# Vill – Villin-like in Rattus norvegicus

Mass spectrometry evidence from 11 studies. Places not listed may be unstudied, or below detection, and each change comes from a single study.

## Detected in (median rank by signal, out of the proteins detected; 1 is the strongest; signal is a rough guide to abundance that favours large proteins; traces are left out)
urine: #200 of 1900 (1 study)
kidney: #1000 of 6200 (4 studies, 890 to 1100)
kidney tubules: #1200 of 5900 (1 study)
submandibular gland: #2100 of 4700 (1 study)
prostate: #1900 of 3900 (1 study)
glomerulus: #2500 of 6200 (1 study)
liver: #2500 of 4100 (5 studies, 670 to 2800)

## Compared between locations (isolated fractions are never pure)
Rattus norvegicus | tubules vs glomeruli, after ex vivo perifusion | 4.3-fold higher (n=3)
Rattus norvegicus | lung vs kidney | 9.1-fold lower (n=4)